Title: TRAPPC5, Trafficking protein particle complex subunit in Arabidopsis thaliana

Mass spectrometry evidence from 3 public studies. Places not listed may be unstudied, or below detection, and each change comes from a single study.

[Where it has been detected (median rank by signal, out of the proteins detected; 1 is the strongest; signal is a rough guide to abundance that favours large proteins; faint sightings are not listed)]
  seed | no. 2500 of 7800 (1 study)
  seedling | no. 3500 of 5800 (1 study)

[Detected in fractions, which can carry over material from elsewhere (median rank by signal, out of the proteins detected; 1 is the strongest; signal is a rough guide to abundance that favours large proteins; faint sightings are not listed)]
  cell suspension culture, soluble fraction | no. 960 of 6000 (1 study)